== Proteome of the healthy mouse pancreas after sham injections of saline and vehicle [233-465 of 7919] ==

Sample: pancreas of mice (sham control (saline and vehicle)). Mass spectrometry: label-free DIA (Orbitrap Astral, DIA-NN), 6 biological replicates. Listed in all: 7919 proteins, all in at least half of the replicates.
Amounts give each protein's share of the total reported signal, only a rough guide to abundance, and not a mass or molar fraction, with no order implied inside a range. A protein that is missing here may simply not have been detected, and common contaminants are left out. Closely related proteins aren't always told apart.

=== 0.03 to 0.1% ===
Acat1; Aco2; Actn4; Akr1b1; Aldh1a7; Aldh1l2; Aldh2; Aldh6a1; Aldoa; Anxa2; Anxa5; Apoa1; Arcn1; Arf2; Arf4; Arhgdia; Atp2a2; Atp5f1c; Atp5mf; Atp5pb; Atp5pd; Atp5po; Bcat2; Cbr1; Cbs; Cltc; Clu; Cmpk1.
Cnpy2; Col1a1; Copa; Cope; Copg1; Cox4i1; Cox6b1; Cox6c; Cs; Cth; Ctsd; Cttn; Cuzd1; Cyb5r3; Cyc1; Dad1; Dap; Dbi; Dbt; Ddt; Ddx3y; Dis3l2; Dld; Dmbt1; Dnajc3; Dstn; Echs1; Eif1.
Eif2s3x; Eif4g1; Eif5; Eno1; Eprs1; Ero1a; Erp29; Etf1; Etfb; Fh; Gamt; Ganab; Gatm; Gdi2; Gfus; Ggh; Glud1; Gnmt; Got2; Gp2; Gpi; Grhpr; Gsta3; Hadh; Hibch; Hint1; Hm13; Hmgb1.
Hsp90aa1; Hspa9; Hspd1; Hspe1; Irgq; Lap3; Larp1; Ldha; Lgals1; Lman1; Lmnb2; Mif; Mlec; Mydgf; Nans; Nars1; Ncl; Nid2; Nit1; Npm1; Pa2g4; Pabpc4; Park7; Pck2; Pds5a; Pgam1; Pkm; Prdx2.
Prdx5; Preb; Psat1; Pycr1; Qdpr; Rab1a; Rhoa; Rnh1; Rpl37; Rpl37a; Rps15; Rps27; Rtn3; Sar1b; Sars1; Sec22b; Serpina1a; Serpina1d; Serpina1e; Serpina3k; Slc25a3; Slc3a2; Smc3; Sod1; Sod2; Sord; Spcs2; Srm.
Srp14; Srp54; Srp68; Srprb; Ssr2; Stt3a; Suclg1; Suclg2; Syncrip; Taldo1; Tbcb; Tf; Tkt; Tmed6; Tmem214; Tubb4a; Tubb4b; Txn; Uba1; Ube2l3; Ube2n; Ufm1; Uqcrb; Uqcrc1; Vars1; Vcp; Vdac1; Vdac2.
Vdac3; Vim; Yars1; Ybx3; Ywhah; Ywhaq; Ywhaz.

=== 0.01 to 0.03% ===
Acaa2; Ahnak; Aimp1; Ak2; Ak3; Aldh18a1; Atp5mk; Cct7; Cdc42; Copb1.
Copb2; Creld2; Csrp1; Dars1; Dctn1; Ddx3x; Eci1; Eif2s1; Eif2s2; Eif3c.
Eif3g; Fabp4; Gars1; Ggt1; Glo1; Gnas; Gsn; Hnrnpk; Hpx; Hsd17b10.
Ints3; Ivd; Kars1; Lancl2; Mogs; Myh9; Nipsnap2; Ppa1; Rab2a; Rab7a.
Ran; Rap1a; Sdf2l1; Sdha; Sec23b; Sec31a; Sec62; Selenbp1; Serbp1; Son.
Srp72; Srpra; Tars1; Tuba8; Tufm; Ube2v1; Uqcrc2; Ywhag.